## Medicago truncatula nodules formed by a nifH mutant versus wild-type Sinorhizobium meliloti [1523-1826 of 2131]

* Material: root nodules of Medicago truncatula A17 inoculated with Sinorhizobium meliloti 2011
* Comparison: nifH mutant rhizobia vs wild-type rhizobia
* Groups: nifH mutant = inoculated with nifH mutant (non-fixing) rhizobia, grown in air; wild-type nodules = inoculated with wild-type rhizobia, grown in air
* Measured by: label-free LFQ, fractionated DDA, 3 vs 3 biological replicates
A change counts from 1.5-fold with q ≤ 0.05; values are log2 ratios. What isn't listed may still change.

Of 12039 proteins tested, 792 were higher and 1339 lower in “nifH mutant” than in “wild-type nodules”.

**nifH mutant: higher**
id,protein_name,matched_species,log2_fold_change
25489527,Putative sieve element occlusion,Medicago truncatula,+0.6
25492357,Carboxypeptidase,Medicago truncatula,+0.6
I3SD26,Albumin-2 protein,Medicago truncatula,+0.6
ID:35934606,hypothetical protein,Sinorhizobium meliloti,+0.6
25491534,"Glutathione S-transferase, amino-terminal domain protein",Medicago truncatula,+0.6
ID:35968583,"Putative organic acid ABC transporter,periplasmic solute-binding component",Sinorhizobium meliloti,+0.6
gfa,Glutathione-dependent formaldehyde-activating enzyme,Sinorhizobium meliloti,+0.6
G7J458,Hexosyltransferase,Medicago truncatula,+0.6
11410729,O-acetylserine (Thiol) lyase,Medicago truncatula,+0.6
11410577,Receptor-like kinase,Medicago truncatula,+0.6
11419827,Putative transcription factor SBP family,Medicago truncatula,+0.6
11422738,LRR receptor-like kinase family protein,Medicago truncatula,+0.6
G7LIK7,Isochorismatase hydrolase family protein,Medicago truncatula,+0.6
11429920,NADH dehydrogenase [ubiquinone] 1 alpha subcomplex subunit 1,Medicago truncatula,+0.6
11425956,Isocitrate dehydrogenase,Medicago truncatula,+0.6
ID:35919759,Thiolase,Sinorhizobium meliloti,+0.6
APY1,Apyrase-like protein,Medicago truncatula,+0.6
A0A072VIJ5,Alpha/beta fold hydrolase,Medicago truncatula,+0.6
A0A072VS52,Alpha/beta fold hydrolase,Medicago truncatula,+0.6
ID:35967101,putative transmembrane protein,Sinorhizobium meliloti,+0.6
G7L854,"Putative major facilitator, sugar transporter, major facilitator superfamily",Medicago truncatula,+0.6
11425326,Cytochrome P450 family 82 protein,Medicago truncatula,+0.6
GBP1,Beta-glucan-binding protein 1,Medicago truncatula,+0.6
mexF2,putative multidrug-efflux system transmembrane protein,Sinorhizobium meliloti,+0.6
folB,putative dihydroneopterin aldolase dhna lyase folate biosynthesis protein,Sinorhizobium meliloti,+0.6
ID:35967994,putative aminotransferase,Sinorhizobium meliloti,+0.6
11440188,Peroxin-14,Medicago truncatula,+0.6
A0A072VXV5,Alpha-galactosidase,Medicago truncatula,+0.6
MTR_8g009630,"ABC transporter C family protein, putative",Medicago truncatula,+0.6
G7JWJ8,Putative GOSR2/Membrin/Bos1,Medicago truncatula,+0.6
25493542,Putative lysosomal Pro-Xaa carboxypeptidase,Medicago truncatula,+0.6

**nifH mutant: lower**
gene_or_accession,description,organism,log2_fold_change
secD1,Putative protein-export membrane protein,Sinorhizobium meliloti,-0.9
ID:35967630,Hypothetical protein,Sinorhizobium meliloti,-0.9
ID:35968384,Putative polynucleotide adenylyltransferase,Sinorhizobium meliloti,-0.9
nuoL,putative NADH dehydrogenase I chain L transmembrane protein,Sinorhizobium meliloti,-0.9
gloA,putative lactoylglutathione lyase methylglyoxalase,Sinorhizobium meliloti,-0.9
aroB,Putative 3-dehydroquinate synthase transmembrane protein,Sinorhizobium meliloti,-0.9
ID:35965255,hypothetical protein,Sinorhizobium meliloti,-0.8
ID:35965696,hypothetical protein,Sinorhizobium meliloti,-0.8
deoB,putative phosphopentomutase,Sinorhizobium meliloti,-0.8
11433146,Expansin,Medicago truncatula,-0.8
cobF,putative Precorrin-6A synthase (deacetylating),Sinorhizobium meliloti,-0.8
25495287,2-aminoethanethiol dioxygenase-like protein,Medicago truncatula,-0.8
ID:35967168,hypothetical protein,Sinorhizobium meliloti,-0.8
ID:35934451,Pyrroline-5-carboxylate reductase,Sinorhizobium meliloti,-0.8
ID:35967137,hypothetical protein,Sinorhizobium meliloti,-0.8
ID:35936653,Putative two-component sensor histidine kinase,Sinorhizobium meliloti,-0.8
ID:35965521,Putative sugar isomerase,Sinorhizobium meliloti,-0.8
ID:35938020,Putative peptidase,Sinorhizobium meliloti,-0.8
ID:35966620,putative transmembrane protein,Sinorhizobium meliloti,-0.8
ID:35922611,ABC transporter ATP-binding protein,Sinorhizobium meliloti,-0.8
purL,putative phosphoribosylformyl glycinamidine synthetase II,Sinorhizobium meliloti,-0.8
A0A072VN78,Embryo-specific protein,Medicago truncatula,-0.8
aapQ,putative general L-amino acid transport permease ABC transporter,Sinorhizobium meliloti,-0.8
ID:35935549,Putative ABC transporter periplasmic dipeptide-binding protein,Sinorhizobium meliloti,-0.8
hbdA,putative 3-hydroxybutyryl-CoA dehydrogenase,Sinorhizobium meliloti,-0.8
25487011,Nodule-specific Glycine Rich Peptide,Medicago truncatula,-0.8
ID:35968998,hypothetical protein,Sinorhizobium meliloti,-0.8
pdhC,Dihydrolipoyllysine-residue acetyltransferase component of pyruvate dehydrogenase complex,Sinorhizobium meliloti,-0.8
G7JHJ9,RGS1-HXK1-interacting protein 1,Medicago truncatula,-0.8
cobJ,putative precorrin-3B C17-methyltransferase,Sinorhizobium meliloti,-0.8
ID:35967544,putative NADH-ubiquinone oxidoreductase,Sinorhizobium meliloti,-0.8
I3T1D0,Lactoylglutathione lyase,Medicago truncatula,-0.8
G7I6D2,Carbon catabolite repressor-like protein,Medicago truncatula,-0.8
ID:35966463,putative peroxiredoxin protein,Sinorhizobium meliloti,-0.8
ID:35969044,hypothetical protein,Sinorhizobium meliloti,-0.8
ID:35966509,Putative quinone oxidoreductase,Sinorhizobium meliloti,-0.8
25486260,Heavy-metal-associated domain protein,Medicago truncatula,-0.8
25489759,Thioredoxin M-type protein,Medicago truncatula,-0.8
maiA,Maleylacetoacetate isomerase (glutathione transferase zeta 1) protein,Sinorhizobium meliloti,-0.8
11405260,Pathogenesis-related protein bet V I family protein,Medicago truncatula,-0.8
ID:35935491,hypothetical protein,Sinorhizobium meliloti,-0.8
kdtA,Putative 3-deoxy-D-manno-octulosonic-acid transferase,Sinorhizobium meliloti,-0.8
ihfB,putative integration host factor beta-subunit,Sinorhizobium meliloti,-0.8
ID:35968875,hypothetical protein,Sinorhizobium meliloti,-0.8
Q71JC5,Calmodulin,Medicago truncatula,-0.8
pcaQ,"Transcription activator,LysR family",Sinorhizobium meliloti,-0.8
25482115,Outer envelope pore protein 24,Medicago truncatula,-0.8
MTR_2g062600,Non-specific lipid-transfer protein,Medicago truncatula,-0.8
MTR_4g063770,Late nodulin,Medicago truncatula,-0.8
cobO,putative Cob(I)alamin adenosyltransferase,Sinorhizobium meliloti,-0.8
ID:35935044,Dihydrodipicolinate synthase,Sinorhizobium meliloti,-0.8
rkpG,Putative acyltransferase,Sinorhizobium meliloti,-0.8
ID:35966250,putative amino acid dehydrogenase,Sinorhizobium meliloti,-0.8
sufB,UPF0051 family protein,Sinorhizobium meliloti,-0.8
parC,putative topoisomerase IV subunit A,Sinorhizobium meliloti,-0.8
parE,putative topoisomerase IV subunit B,Sinorhizobium meliloti,-0.8
ID:35917223,hypothetical protein,Sinorhizobium meliloti,-0.8
nodM,NodM Glucosamine--fructose-6-phosphate aminotransferase,Sinorhizobium meliloti,-0.8
dnaN,"putative DNA polymerase III,beta chain",Sinorhizobium meliloti,-0.8
ID:35967828,putative transcriptional regulator,Sinorhizobium meliloti,-0.8
chvI,Transcriptional regulatory protein,Sinorhizobium meliloti,-0.8
dnaK,Heat shock protein 70 (HSP70) chaperone,Sinorhizobium meliloti,-0.8
ID:35973217,Putative acetyltransferase,Sinorhizobium meliloti,-0.8
cobU,Probablenicotinate-nucleotide--dimethylbenzimidazolephosphoribosyltransferase,Sinorhizobium meliloti,-0.8
G7IHY5,ATP-dependent 6-phosphofructokinase,Medicago truncatula,-0.8
pmbA,putative PmbA protein,Sinorhizobium meliloti,-0.8
ID:35968984,hypothetical protein,Sinorhizobium meliloti,-0.8
11415596,"Putative signal recognition particle receptor, beta subunit, small GTPase superfamily, ARF type",Medicago truncatula,-0.8
pth,putative peptidyl-tRNA hydrolase,Sinorhizobium meliloti,-0.8
ID:35966333,hypothetical protein,Sinorhizobium meliloti,-0.8
MTR_5g030920,Nodulation receptor kinase,Medicago truncatula,-0.8
ID:35966980,Hypothetical protein,Sinorhizobium meliloti,-0.8
ID:35969107,"Transcription regulator,AsnC family",Sinorhizobium meliloti,-0.8
ID:35966315,hypothetical protein,Sinorhizobium meliloti,-0.8
A0A072TUP0,Trehalose 6-phosphate phosphatase,Medicago truncatula,-0.8
25481947,Aspartate aminotransferase,Medicago truncatula,-0.8
nodN2,Putative nodulation protein,Sinorhizobium meliloti,-0.8
G7K7Q8,Non-specific serine/threonine protein kinase,Medicago truncatula,-0.8
ID:35967890,Hypothetical protein,Sinorhizobium meliloti,-0.8
A0A072VAG8,Putative E3 ubiquitin-protein ligase MARCH,Medicago truncatula,-0.8
25485504,Alpha-glucosidase,Medicago truncatula,-0.8
fbpA,Fe3+ ABC transporter,Sinorhizobium meliloti,-0.8
ID:35973434,hypothetical protein,Sinorhizobium meliloti,-0.8
rplF,putative 50S ribosomal protein L6,Sinorhizobium meliloti,-0.8
G7JSS8,ABC transporter B family protein,Medicago truncatula,-0.8
ID:35920708,phosphotransferase,Sinorhizobium meliloti,-0.8
ID:35918800,"Putative protease,transmembrane protein",Sinorhizobium meliloti,-0.8
25501741,60S ribosomal protein L17A,Medicago truncatula,-0.8
ID:35966230,putative transmembrane protein,Sinorhizobium meliloti,-0.8
xthA2,Putative exodeoxyribonuclease III,Sinorhizobium meliloti,-0.8
ID:35918601,hypothetical protein,Sinorhizobium meliloti,-0.8
pckR,Putative phosphoenolpyruvate carboxykinase regulator transcription regulator,Sinorhizobium meliloti,-0.8
cysS,putative cysteinyl-tRNA synthetase,Sinorhizobium meliloti,-0.8
hisC2,Putative histidinol-phosphate aminotransferase,Sinorhizobium meliloti,-0.8
MTR_2g098420,IRK-interacting protein,Medicago truncatula,-0.8
ID:35969024,Hypothetical protein,Sinorhizobium meliloti,-0.8
ID:35965864,Putative oxidoreductase,Sinorhizobium meliloti,-0.8
thiE,Putative thiamine-phosphate pyrophosphorylase,Sinorhizobium meliloti,-0.8
pcaD,Beta-ketoadipate enol-lactone hydrolase,Sinorhizobium meliloti,-0.8
cysK2,putative cysteine synthase A (O-acetylserine sulfhydrylase A) protein,Sinorhizobium meliloti,-0.8
aapP,putative general L-amino acid transport ATP-binding ABC transporter,Sinorhizobium meliloti,-0.8
ID:35967153,Hypothetical protein,Sinorhizobium meliloti,-0.8
ubiE,putative ubiquinone/menaquinone biosynthesis methyltransferase,Sinorhizobium meliloti,-0.8
lldD,Putative L-lactate dehydrogenase (cytochrome) protein,Sinorhizobium meliloti,-0.8
dapA1,Putative dihydrodipicolinate synthase,Sinorhizobium meliloti,-0.8
rplV,putative 50S ribosomal protein L22,Sinorhizobium meliloti,-0.8
ID:35968935,putative transmembrane protein,Sinorhizobium meliloti,-0.8
uvrB,putative excinuclease ABC subunit B,Sinorhizobium meliloti,-0.8
A0A072U3G1,Indole-3-acetic acid-amido synthetase,Medicago truncatula,-0.8
murI,putative glutamate racemase,Sinorhizobium meliloti,-0.8
ID:35936465,"hypothetical protein,transthyretin-like protein",Sinorhizobium meliloti,-0.8
ID:35973342,hypothetical protein,Sinorhizobium meliloti,-0.8
deoA,putative thymidine phosphorylase transmembrane protein,Sinorhizobium meliloti,-0.8
ID:35968057,Putative oxidoreductase,Sinorhizobium meliloti,-0.8
11420246,Peroxiredoxin,Medicago truncatula,-0.8
dxs,putative 1-deoxyxylulose-5-phosphate synthase,Sinorhizobium meliloti,-0.8
clpP1,putative ATP-dependent CLP protease proteolytic subunit,Sinorhizobium meliloti,-0.8
thiD,putative phoshomethylpyrimidine kinase,Sinorhizobium meliloti,-0.8
25499041,Galactinol-raffinose galactosyltransferase,Medicago truncatula,-0.8
lrp1,putative leucine-responsive regulatory protein,Sinorhizobium meliloti,-0.8
nuoF1,NADH-quinone oxidoreductase subunit F 1,Sinorhizobium meliloti,-0.8
hpcH,"2,4-dihydroxyhept-2-ene-1,7-dioic acid aldolase",Sinorhizobium meliloti,-0.8
ID:35965630,putative transmembrane protein,Sinorhizobium meliloti,-0.8
hpt,putative hypoxanthine phosphoribosyltransferase,Sinorhizobium meliloti,-0.8
ID:35968394,Putative acetyltransferase,Sinorhizobium meliloti,-0.8
11408526,Alkaline/neutral invertase,Medicago truncatula,-0.8
11446200,Calcium-dependent lipid-binding (CaLB domain) family protein,Medicago truncatula,-0.8
nifS,Putative cysteine desulfurase,Sinorhizobium meliloti,-0.8
tgt,putative queuine tRNA-ribosyltransferase (tRNA-guanine transglycosylase),Sinorhizobium meliloti,-0.8
ID:35935181,Putative transcriptional regulator,Sinorhizobium meliloti,-0.8
ID:35966621,Putative glycosyltransferase transmembrane protein,Sinorhizobium meliloti,-0.8
ID:35968399,Hypothetical protein,Sinorhizobium meliloti,-0.8
hemK1,Putative methyltransferase,Sinorhizobium meliloti,-0.8
ID:35918931,Hypothetical protein,Sinorhizobium meliloti,-0.8
ID:35967960,Hypothetical protein,Sinorhizobium meliloti,-0.8
MTR_4g012800,Putative translation machinery associated TMA7,Medicago truncatula,-0.8
hflK,Putative membrane bound protease,Sinorhizobium meliloti,-0.8
MTR_3g010490,Nodule Cysteine-Rich (NCR) secreted peptide,Medicago truncatula,-0.8
25494687,2OG-Fe(II) oxygenase family oxidoreductase,Medicago truncatula,-0.8
A0A072VJ38,Carotenoid isomerase,Medicago truncatula,-0.8
ID:35966894,Phospholipase D family protein,Sinorhizobium meliloti,-0.8
25485186,Lipid transfer protein,Medicago truncatula,-0.8
11416104,LRR receptor-like kinase,Medicago truncatula,-0.8
25492495,Heat shock cognate 70 kDa protein,Medicago truncatula,-0.8
aTUB,Tubulin alpha chain,Medicago truncatula,-0.8
prsD,"ABC transporter,ATP-binding component,necessary for low-molecular-weight succinoglycan biosynthesis",Sinorhizobium meliloti,-0.8
cobT,putative Aerobic cobaltochelatase CobT subunit,Sinorhizobium meliloti,-0.8
carB,putative carbamoyl-phosphate synthase large chain (ammonia chain arginine biosynthesis) protein,Sinorhizobium meliloti,-0.8
gabD1,putative succinate-semialdehyde dehydrogenase,Sinorhizobium meliloti,-0.8
ID:35966647,hypothetical protein,Sinorhizobium meliloti,-0.8
ID:35935615,Putative transcriptional regulator,Sinorhizobium meliloti,-0.8
galM,putative aldose 1-epimerase,Sinorhizobium meliloti,-0.8
sufC,Putative ATP-dependent transporter,Sinorhizobium meliloti,-0.8
folA,putative dihydrofolate reductase,Sinorhizobium meliloti,-0.8
G7JBG4,"Zn-finger, RanBP-type, containing protein",Medicago truncatula,-0.8
psd,putative phosphatidylserine decarboxylase,Sinorhizobium meliloti,-0.8
ID:35916429,hypothetical protein,Sinorhizobium meliloti,-0.8
sufS,putative cysteine desulfurase,Sinorhizobium meliloti,-0.8
serA,Putative D-3-phosphoglycerate dehydrogenase,Sinorhizobium meliloti,-0.8
G7J9H2,Cystatin domain-containing protein,Medicago truncatula,-0.8
uvrC,putative excinuclease ABC subunit C,Sinorhizobium meliloti,-0.8
ID:35965824,Hypothetical protein,Sinorhizobium meliloti,-0.8
fixI1,,Sinorhizobium meliloti,-0.8
ID:35965689,hypothetical protein,Sinorhizobium meliloti,-0.8
ID:35968694,Putative hydrolase,Sinorhizobium meliloti,-0.8
arcB,"ArcB,ornithine carbamoyltransferase,catabolic",Sinorhizobium meliloti,-0.8
G7KTB1,Putative trafficking protein particle complex subunit 2,Medicago truncatula,-0.8
fixN2,FixN2 cytochrome c oxidase subunit I,Sinorhizobium meliloti,-0.8
murC,putative UDP-N-acetylmuramate--alanine ligase,Sinorhizobium meliloti,-0.8
ID:35966480,Putative DSBA oxidoreductase,Sinorhizobium meliloti,-0.8
ID:35967420,hypothetical protein,Sinorhizobium meliloti,-0.8
gcvP,putative glycine dehydrogenase decarboxylating protein,Sinorhizobium meliloti,-0.8
mfd,putative transcription-repair coupling factor (TRCF) protein,Sinorhizobium meliloti,-0.8
25501144,Pathogenesis-related protein bet V I family protein,Medicago truncatula,-0.8
ispG,putative 4-hydroxy-3-methylbut-2-en-1-yl diphosphate synthase,Sinorhizobium meliloti,-0.8
ID:35965784,Hypothetical protein,Sinorhizobium meliloti,-0.8
ID:35968533,Putative oxidoreductase,Sinorhizobium meliloti,-0.8
ID:35966859,Transcription regulator MerR family,Sinorhizobium meliloti,-0.8
rplO,putative 50S ribosomal protein L15,Sinorhizobium meliloti,-0.8
ID:35965519,hypothetical protein,Sinorhizobium meliloti,-0.8
rpmE,putative 50S ribosomal protein L31,Sinorhizobium meliloti,-0.8
cfa2,Cyclopropane-fatty-acyl synthase,Sinorhizobium meliloti,-0.8
hflX,Putative GTP-binding protein,Sinorhizobium meliloti,-0.8
hutC,Putative histidine utilization repressor transcription regulator,Sinorhizobium meliloti,-0.8
sufA,Putative FeS assembly scaffold protein,Sinorhizobium meliloti,-0.8
ID:35919931,hypothetical protein,Sinorhizobium meliloti,-0.8
11409195,Uncharacterized protein,Medicago truncatula,-0.8
pmi,Mannose-6-phosphate isomerase,Sinorhizobium meliloti,-0.8
ndvA,Beta-1-->2glucan export ATP-binding protein,Sinorhizobium meliloti,-0.8
recG,putative ATP-dependent DNA helicase,Sinorhizobium meliloti,-0.8
25489481,Phosphate-responsive 1 family protein,Medicago truncatula,-0.8
ID:35973073,"Conserved hypothetical transmembrane protein,signal peptide,may be involved in a late step of protoheme IX synthesis",Sinorhizobium meliloti,-0.8
25489422,Phosphoglycerate/bisphosphoglycerate mutase family protein,Medicago truncatula,-0.8
ID:35967018,Sugar epimerase,Sinorhizobium meliloti,-0.8
lysA,putative diaminopimelate DAP decarboxylase,Sinorhizobium meliloti,-0.8
dapD,"Probable 2,3,4, 5-tetrahydropyridine-2-carboxylateN-succinyltransferase",Sinorhizobium meliloti,-0.8
ID:35935289,Inositol-phosphate phosphatase,Sinorhizobium meliloti,-0.8
11444997,S-adenosylmethionine synthase,Medicago truncatula,-0.8
ubiH,2-octaprenyl-6-methoxyphenol hydroxylase,Sinorhizobium meliloti,-0.8
25500042,Small ribosomal subunit protein mS23,Medicago truncatula,-0.8
ID:35968476,Hydrolase phosphatase,Sinorhizobium meliloti,-0.8
25487504,Putative transcription factor C3H family,Medicago truncatula,-0.8
ID:35935148,Putative phosphatase domain of dihydroxyacetone kinase,Sinorhizobium meliloti,-0.8
ID:35936249,Putative transcriptional regulator,Sinorhizobium meliloti,-0.8
11440387,Nodulin-like protein,Medicago truncatula,-0.8
ID:35918669,putative phosphoketolase,Sinorhizobium meliloti,-0.8
ID:35973071,putative transmembrane protein,Sinorhizobium meliloti,-0.8
ruvB,putative holliday junction DNA helicase,Sinorhizobium meliloti,-0.8
rpsB,putative 30S ribosomal protein S2,Sinorhizobium meliloti,-0.7
glmU,putative Bifunctional protein GlmU: UDP-N-acetylglucosamine pyrophosphorylase and Glucosamine-1-phosphate N-acetyltransferase,Sinorhizobium meliloti,-0.7
11413753,Aldehyde dehydrogenase,Medicago truncatula,-0.7
ID:35969038,putative transmembrane protein,Sinorhizobium meliloti,-0.7
ligA,putative DNA ligase,Sinorhizobium meliloti,-0.7
rkpK,UDP-glucose 6-dehydrogenase,Sinorhizobium meliloti,-0.7
gyrA,putative DNA gyrase subunit A,Sinorhizobium meliloti,-0.7
pdxR,4-phospho-D-erythronate dehydrogenase,Sinorhizobium meliloti,-0.7
nuoC1,NADH dehydrogenase I chain C,Sinorhizobium meliloti,-0.7
ID:35917513,Putative amino acid transporter,Sinorhizobium meliloti,-0.7
clpX,putative ATP-dependent CLP protease ATP-binding subunit,Sinorhizobium meliloti,-0.7
ppiB,Putative peptidyl-prolyl cis-trans isomerase B,Sinorhizobium meliloti,-0.7
G7IL97,Peroxidase,Medicago truncatula,-0.7
G7KQE8,PfkB family carbohydrate kinase,Medicago truncatula,-0.7
repA1,putative replication protein A,Sinorhizobium meliloti,-0.7
ID:35966885,Putative enoyl CoA hydratase,Sinorhizobium meliloti,-0.7
pcbD,Putative pterin-4-alpha-carbinolamine dehydratase,Sinorhizobium meliloti,-0.7
gntK,Gluconokinase,Sinorhizobium meliloti,-0.7
apt,putative adenine phosphoribosyltransferase,Sinorhizobium meliloti,-0.7
ID:35965301,Putative nucleotidyl transferase,Sinorhizobium meliloti,-0.7
eutC,"putative ornithine cyclodeaminase,involved in ectoine utilization",Sinorhizobium meliloti,-0.7
ID:35965949,hypothetical protein,Sinorhizobium meliloti,-0.7
scpA,Putative segregation and condensation protein A,Sinorhizobium meliloti,-0.7
MTR_5g022790,"ATP synthase, A subunit",Medicago truncatula,-0.7
11421212,"Triacylglycerol lipase, putative",Medicago truncatula,-0.7
rbfA,"putative ribosome-binding factor A,rRNA processing protein",Sinorhizobium meliloti,-0.7
G7IFT8,Cinnamoyl-CoA reductase,Medicago truncatula,-0.7
G7K9A4,Mg-protoporphyrin IX chelatase,Medicago truncatula,-0.7
ID:35968879,Hypothetical protein,Sinorhizobium meliloti,-0.7
ID:35973288,Putative ATP-binding ABC transporter,Sinorhizobium meliloti,-0.7
ID:35917353,hypothetical protein,Sinorhizobium meliloti,-0.7
afr,"1,5-anhydro-D-fructose reductase",Sinorhizobium meliloti,-0.7
I3SLJ0,Ribosomal protein L18ae family protein,Medicago truncatula,-0.7
ID:35968440,Putative alpha-glycosylase,Sinorhizobium meliloti,-0.7
scpB,Putative segregation and condensation protein B,Sinorhizobium meliloti,-0.7
ID:35935437,Succinate-semialdehyde dehydrogenase,Sinorhizobium meliloti,-0.7
ID:35965457,"Putative taurine,valine,isoleucine and leucine ABC transporter,ATP-binding component",Sinorhizobium meliloti,-0.7
ID:35967703,hypothetical protein,Sinorhizobium meliloti,-0.7
ID:35966845,Putative acetyltransferase,Sinorhizobium meliloti,-0.7
11445243,Ferredoxin,Medicago truncatula,-0.7
11424765,"DS12 from 2D-PAGE of leaf protein, putative",Medicago truncatula,-0.7
ID:35935657,Putative methyltransferase,Sinorhizobium meliloti,-0.7
aatC,putative aminotransferase,Sinorhizobium meliloti,-0.7
ID:35965937,Putative polyphosphate kinase 2,Sinorhizobium meliloti,-0.7
typA,Putative membrane GTPase,Sinorhizobium meliloti,-0.7
pcaI,Beta-ketoadipate succinyl-CoA transferase,Sinorhizobium meliloti,-0.7
ID:35967834,hypothetical protein,Sinorhizobium meliloti,-0.7
rpoD,RNA polymerase sigma factor transcription regulation protein,Sinorhizobium meliloti,-0.7
ID:35966492,putative transmembrane protein,Sinorhizobium meliloti,-0.7
25499934,Acetylornithine aminotransferase,Medicago truncatula,-0.7
dapB,putative dihydrodipicolinate reductase,Sinorhizobium meliloti,-0.7
11406133,Glycosyltransferase,Medicago truncatula,-0.7
11416326,DUF1336 family protein,Medicago truncatula,-0.7
G7JS13,Phosphopantothenate-cysteine ligase-like protein,Medicago truncatula,-0.7
25487949,Embryo-specific 3,Medicago truncatula,-0.7
ID:35965404,Transcription regulator,Sinorhizobium meliloti,-0.7
glgP,putative glycogen phosphorylase,Sinorhizobium meliloti,-0.7
ID:35936425,Putative glycosyl transferase,Sinorhizobium meliloti,-0.7
uvrA,putative excinuclease ABC subunit A (DNA repair ATP-binding) protein,Sinorhizobium meliloti,-0.7
argG,putative argininosuccinate synthase,Sinorhizobium meliloti,-0.7
recF,DNA repair protein,Sinorhizobium meliloti,-0.7
kpsF3,Putative arabinose 5-phosphate isomerase,Sinorhizobium meliloti,-0.7
hisF,putative imidazole glycerol phosphate synthase subunit HisF,Sinorhizobium meliloti,-0.7
11437116,Putative transcription factor C2H2 family,Medicago truncatula,-0.7
ID:35935098,"Putative ABC transporter,periplasmic spermidine/putrescine-binding protein",Sinorhizobium meliloti,-0.7